== Pseudomonas aeruginosa gatC Glutamyl-tRNA(Gln) amidotransferase subunit C [Q9HVT9] ==

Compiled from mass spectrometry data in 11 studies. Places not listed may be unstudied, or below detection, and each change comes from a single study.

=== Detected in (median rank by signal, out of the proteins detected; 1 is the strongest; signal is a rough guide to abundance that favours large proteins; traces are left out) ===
cultured cells (Pseudomonas aeruginosa with Pseudomonas phage phiKZ)  rank 1100 of 3300 (1 study)
cultured cells  rank 1200 of 2800 (9 studies, middle half 850 to 1400)

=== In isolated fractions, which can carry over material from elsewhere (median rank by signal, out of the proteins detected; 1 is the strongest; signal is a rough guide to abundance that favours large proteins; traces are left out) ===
cultured cells, soluble fraction  rank 180 of 2200 (1 study)
cultured cells, membranes  rank 700 of 3600 (1 study)

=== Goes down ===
carbenicillin (4 h) vs untreated 4 h control [Pseudomonas aeruginosa clinical isolate LESB58 grown in cation-adjusted Mueller-Hinton broth]: 1.6× (n=4)